== CTSEAL (CathepsinE-A-like protein), Gallus gallus [E1C897] ==

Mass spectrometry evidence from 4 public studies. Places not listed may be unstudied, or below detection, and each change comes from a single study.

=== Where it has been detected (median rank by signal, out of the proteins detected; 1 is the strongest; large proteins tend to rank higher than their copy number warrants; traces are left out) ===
- egg yolk — rank 43 of 110 (1 study)
- midbrain — rank 750 of 5800 (1 study)
- brain — rank 3800 of 6300 (1 study)

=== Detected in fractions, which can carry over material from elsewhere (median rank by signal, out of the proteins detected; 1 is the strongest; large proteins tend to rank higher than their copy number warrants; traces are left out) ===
- egg yolk, extracellular vesicles — rank 15 of 490 (1 study)